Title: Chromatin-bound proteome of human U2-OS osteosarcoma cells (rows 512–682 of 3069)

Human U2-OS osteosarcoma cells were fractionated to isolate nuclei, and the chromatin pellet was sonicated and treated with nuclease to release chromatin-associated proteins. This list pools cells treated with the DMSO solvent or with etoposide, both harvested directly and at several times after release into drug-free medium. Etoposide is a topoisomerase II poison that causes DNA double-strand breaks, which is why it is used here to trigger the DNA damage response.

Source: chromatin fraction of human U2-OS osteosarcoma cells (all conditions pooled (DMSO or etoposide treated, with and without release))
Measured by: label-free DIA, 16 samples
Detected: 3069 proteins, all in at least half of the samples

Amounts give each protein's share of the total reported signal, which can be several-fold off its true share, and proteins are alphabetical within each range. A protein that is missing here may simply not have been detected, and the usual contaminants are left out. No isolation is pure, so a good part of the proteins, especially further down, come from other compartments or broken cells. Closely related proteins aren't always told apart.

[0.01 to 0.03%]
symbol,protein,usual location
ABT1,Activator of basal transcription 1,nucleus and nucleolus
ACTBL2,Beta-actin-like protein 2,cytoplasm and cytoskeleton
ACTR2,Actin-related protein 2,cytoplasm and cytoskeleton
ACTR3,Actin-related protein 3,cytoplasm and cytoskeleton
ADGB,Androglobin,cell projection and cilium
AQR,RNA helicase aquarius,nucleus and nucleoplasm
ARPC3,Actin-related protein 2/3 complex subunit 3,cytoplasm and cytoskeleton
ATP1A1,Sodium/potassium-transporting ATPase subunit alpha-1,cell membrane and basolateral cell membrane
ATP5MG,"ATP synthase F(0) complex subunit g, mitochondrial",mitochondrion
AURKB,Aurora kinase B,nucleus and chromosome
BAZ2A,Bromodomain adjacent to zinc finger domain protein 2A,nucleus and nucleolus
BRD1,Bromodomain-containing protein 1,nucleus and chromosome
BUD31,Protein BUD31 homolog,nucleus
CAPZB,F-actin-capping protein subunit beta,cytoplasm and cytoskeleton
CBFB,Core-binding factor subunit beta,nucleus
CCDC137,Coiled-coil domain-containing protein 137,chromosome
CD44,CD44 antigen,cell membrane and cell projection
CDC40,Pre-mRNA-processing factor 17,nucleus
CENPA,Histone H3-like centromeric protein A,nucleus and chromosome
CENPB,Major centromere autoantigen B,nucleus and chromosome
CHAMP1,Chromosome alignment-maintaining phosphoprotein 1,nucleus and chromosome
CHCHD6,MICOS complex subunit MIC25,mitochondrion
CHD1,Chromodomain-helicase-DNA-binding protein 1,nucleus and cytoplasm
CHD3/CHD4,Chromodomain-helicase-DNA-binding protein 3,nucleus and pml body
COIL,Coilin,nucleus and cajal body
CPSF2,Cleavage and polyadenylation specificity factor subunit 2,nucleus
CSTF2,Cleavage stimulation factor subunit 2,nucleus
CTDSPL2,CTD small phosphatase-like protein 2,
CTTN,Src substrate cortactin,cytoplasm and cytoskeleton
CYC1,"Cytochrome c1, heme protein, mitochondrial",mitochondrion
DAZAP1,DAZ-associated protein 1,cytoplasm and nucleus
DDX23,Probable ATP-dependent RNA helicase DDX23,nucleus and chromosome
DDX39B,Spliceosome RNA helicase DDX39B,nucleus and cytoplasm
DDX49,Probable ATP-dependent RNA helicase DDX49,nucleus and nucleolus
DDX51,ATP-dependent RNA helicase DDX51,nucleus and nucleolus
DERL1,Derlin-1,endoplasmic reticulum
DHX16,Pre-mRNA-splicing factor ATP-dependent RNA helicase DHX16,nucleus and nucleoplasm
DHX30,ATP-dependent RNA helicase DHX30,cytoplasm and mitochondrion
DNAJA3,"DnaJ homolog subfamily A member 3, mitochondrial",mitochondrion and cytoplasm
EDIL3,EGF-like repeat and discoidin I-like domain-containing protein 3,secreted
EEF1A1/EEF1A1P5,Elongation factor 1-alpha 1,cytoplasm and nucleus
EEF1A2,Elongation factor 1-alpha 2,endoplasmic reticulum
ERLIN1,Erlin-1,endoplasmic reticulum
EXOSC10,Exosome complex component 10,cytoplasm and nucleus
EXOSC2,Exosome complex component RRP4,cytoplasm and nucleus
EXOSC6,Exosome complex component MTR3,cytoplasm and nucleus
EXOSC8,Exosome complex component RRP43,cytoplasm and nucleus
EXOSC9,Exosome complex component RRP45,cytoplasm and nucleus
FCF1,rRNA-processing protein FCF1 homolog,nucleus and nucleolus
FOSL2,Fos-related antigen 2,nucleus
GALNT2,Polypeptide N-acetylgalactosaminyltransferase 2,Golgi and secreted
GLIPR2,Golgi-associated plant pathogenesis-related protein 1,Golgi
GRN,Progranulin,secreted and lysosome
HCFC1,Host cell factor 1,cytoplasm and nucleus
HDAC2,Histone deacetylase 2,nucleus and cytoplasm
HSPA9,"Stress-70 protein, mitochondrial",mitochondrion and nucleus
HSPB1,Heat shock protein beta-1,cytoplasm and nucleus
INO80,Chromatin-remodeling ATPase INO80,cytoplasm and nucleus
KAT7,Histone acetyltransferase KAT7,nucleus and chromosome
KDM2A,Lysine-specific demethylase 2A,nucleus and nucleoplasm
LACTB,"Serine beta-lactamase-like protein LACTB, mitochondrial",mitochondrion
LGALS1,Galectin-1,secreted and extracellular space
LSM7,U6 snRNA-associated Sm-like protein LSm7,nucleus
MBOAT7,Membrane-bound acylglycerophosphatidylinositol O-acyltransferase MBOAT7,endoplasmic reticulum
MCU,"Calcium uniporter protein, mitochondrial",mitochondrion
MECP2,Methyl-CpG-binding protein 2,nucleus
MFAP1,Microfibrillar-associated protein 1,nucleus
MPHOSPH10,U3 small nucleolar ribonucleoprotein protein MPP10,nucleus and nucleolus
MTREX,Exosome RNA helicase MTR4,nucleus and nucleoplasm
MYL6,Myosin light polypeptide 6,
MYO19,Unconventional myosin-XIX,mitochondrion and cytoplasm
MYO1D,Unconventional myosin-Id,cytoplasm and perikaryon
NCBP1,Nuclear cap-binding protein subunit 1,nucleus and cytoplasm
NDUFA13,NADH dehydrogenase [ubiquinone] 1 alpha subcomplex subunit 13,mitochondrion and nucleus
NDUFA2,NADH dehydrogenase [ubiquinone] 1 alpha subcomplex subunit 2,mitochondrion
NDUFA4,Cytochrome c oxidase subunit NDUFA4,mitochondrion
NDUFB10,NADH dehydrogenase [ubiquinone] 1 beta subcomplex subunit 10,mitochondrion
NDUFB4,NADH dehydrogenase [ubiquinone] 1 beta subcomplex subunit 4,mitochondrion
NDUFS1,"NADH-ubiquinone oxidoreductase 75 kDa subunit, mitochondrial",mitochondrion
NDUFS2,"NADH dehydrogenase [ubiquinone] iron-sulfur protein 2, mitochondrial",mitochondrion
NEXN,Nexilin,cytoplasm and cytoskeleton
NOL9,Polynucleotide 5'-hydroxyl-kinase NOL9,nucleus and nucleolus
NOP53,Ribosome biogenesis protein NOP53,nucleus and nucleolus
NUP153,Nuclear pore complex protein Nup153,nucleus and nuclear pore complex
NUP155,Nuclear pore complex protein Nup155,nucleus and nuclear pore complex
NUP210,Nuclear pore membrane glycoprotein 210,nucleus and nuclear pore complex
NUP214,Nuclear pore complex protein Nup214,nucleus and nuclear pore complex
NUP50,Nuclear pore complex protein Nup50,nucleus and nuclear pore complex
NUP88,Nuclear pore complex protein Nup88,nucleus and nuclear pore complex
NXF1,Nuclear RNA export factor 1,nucleus and nucleoplasm
OCIAD1,OCIA domain-containing protein 1,endosome
PBRM1,Protein polybromo-1,nucleus
PHF14,PHD finger protein 14,nucleus and chromosome
PHIP,PH-interacting protein,nucleus
PLRG1,Pleiotropic regulator 1,nucleus
POLR1E,DNA-directed RNA polymerase I subunit RPA49,nucleus and nucleolus
POLR1G,DNA-directed RNA polymerase I subunit RPA34,nucleus and nucleolus
POLR2B,DNA-directed RNA polymerase II subunit RPB2,nucleus
POLR2D,DNA-directed RNA polymerase II subunit RPB4,nucleus
PPHLN1,Periphilin-1,nucleus and cytoplasm
PPIL1,Peptidyl-prolyl cis-trans isomerase-like 1,nucleus
PPP1CB,Serine/threonine-protein phosphatase PP1-beta catalytic subunit,cytoplasm and nucleus
PPP1R9B,Neurabin-2,cytoplasm and cytoskeleton
PRPF3,U4/U6 small nuclear ribonucleoprotein Prp3,nucleus
PRPF38A,Pre-mRNA-splicing factor 38A,nucleus
PRPF4,U4/U6 small nuclear ribonucleoprotein Prp4,nucleus
PTBP3,Polypyrimidine tract-binding protein 3,
RAD21,Double-strand-break repair protein rad21 homolog,nucleus and chromosome
RAD23B,UV excision repair protein RAD23 homolog B,nucleus and cytoplasm
RBFOX2,RNA binding protein fox-1 homolog 2,nucleus and cytoplasm
RBFOX3/RBFOX2,RNA binding protein fox-1 homolog 3,nucleus and cytoplasm
RBM15,RNA-binding protein 15,nucleus and nucleoplasm
RHOT2,Mitochondrial Rho GTPase 2,mitochondrion
RIF1,Telomere-associated protein RIF1,nucleus and chromosome
RPF1,Ribosome production factor 1,nucleus and nucleolus
RPL29,Large ribosomal subunit protein eL29,cytoplasm
RPL36A/RPL36AL,Large ribosomal subunit protein eL42,cytoplasm
RPN2,Dolichyl-diphosphooligosaccharide--protein glycosyltransferase subunit 2,endoplasmic reticulum
RPS19,Small ribosomal subunit protein eS19,cytoplasm and nucleus
RPS20,Small ribosomal subunit protein uS10,cytoplasm
RPS24,Small ribosomal subunit protein eS24,cytoplasm and nucleus
RSF1,Remodeling and spacing factor 1,nucleus
RSL24D1,Probable ribosome biogenesis protein RLP24,nucleus and nucleolus
SART1,U4/U6.U5 tri-snRNP-associated protein 1,nucleus
SEH1L,Nucleoporin SEH1,chromosome and centromere
SF3B5,Splicing factor 3B subunit 5,nucleus
SIPA1L1,Signal-induced proliferation-associated 1-like protein 1,cytoplasm and cytoskeleton
SLC25A1,"Tricarboxylate transport protein, mitochondrial",mitochondrion
SLC25A13,"Electrogenic aspartate/glutamate antiporter SLC25A13, mitochondrial",mitochondrion
SLC25A4/SLC25A6,ADP/ATP translocase 1,mitochondrion and membrane
SLC2A1,"Solute carrier family 2, facilitated glucose transporter member 1",cell membrane and melanosome
SMC3,Structural maintenance of chromosomes protein 3,nucleus and chromosome
SMNDC1,Survival of motor neuron-related-splicing factor 30,nucleus and cajal body
SMPD4,Sphingomyelin phosphodiesterase 4,endoplasmic reticulum and Golgi
SNRPA,U1 small nuclear ribonucleoprotein A,nucleus
SNRPB2,U2 small nuclear ribonucleoprotein B'',nucleus
SRP9,Signal recognition particle 9 kDa protein,cytoplasm
SRRM1,Serine/arginine repetitive matrix protein 1,nucleus
SRRT,Serrate RNA effector molecule homolog,nucleus and nucleoplasm
SRSF4,Serine/arginine-rich splicing factor 4,nucleus
STOM,Stomatin,cell membrane and cytoplasm
SUGP2,SURP and G-patch domain-containing protein 2,nucleus
SUN1,SUN domain-containing protein 1,nucleus
SUN2,SUN domain-containing protein 2,nucleus and endosome membrane
SUPT5H,Transcription elongation factor SPT5,nucleus
SUPT6H,Transcription elongation factor SPT6,nucleus
TECR,Very-long-chain enoyl-CoA reductase,endoplasmic reticulum
THOC1,THO complex subunit 1,nucleus and nucleoplasm
THOC2,THO complex subunit 2,nucleus and cytoplasm
THOC3,THO complex subunit 3,nucleus
TJP1,Tight junction protein 1,cell membrane and cell junction
TMEM109,Voltage-gated monoatomic cation channel TMEM109,nucleus and endoplasmic reticulum
TMEM201,Transmembrane protein 201,nucleus and cytoplasm
TMOD3,Tropomodulin-3,cytoplasm and cytoskeleton
TP53BP1,TP53-binding protein 1,nucleus and chromosome
TPR,Nucleoprotein TPR,nucleus and nuclear pore complex
TRAM1,Translocating chain-associated membrane protein 1,endoplasmic reticulum
TRIP12,E3 ubiquitin-protein ligase TRIP12,nucleus and nucleoplasm
TUBAL3/TUBA4A/TUBA1C/…,Tubulin alpha chain-like 3,cytoplasm and cytoskeleton
UBL5,Ubiquitin-like protein 5,cytoplasm and nucleus
UQCRB,Cytochrome b-c1 complex subunit 7,mitochondrion
URB1,Nucleolar pre-ribosomal-associated protein 1,nucleus and nucleolus
USP39,Ubiquitin carboxyl-terminal hydrolase 39,nucleus
UTP11,Probable U3 small nucleolar RNA-associated protein 11,nucleus and nucleolus
WBP11,WW domain-binding protein 11,nucleus and cytoplasm
WDR33,pre-mRNA 3' end processing protein WDR33,nucleus
XAB2,Pre-mRNA-splicing factor SYF1,nucleus
XPC,DNA repair protein complementing XP-C cells,nucleus and chromosome
YLPM1,YLP motif-containing protein 1,nucleus
YTHDC1,YTH domain-containing protein 1,nucleus
ZC3H14,Zinc finger CCCH domain-containing protein 14,nucleus and cytoplasm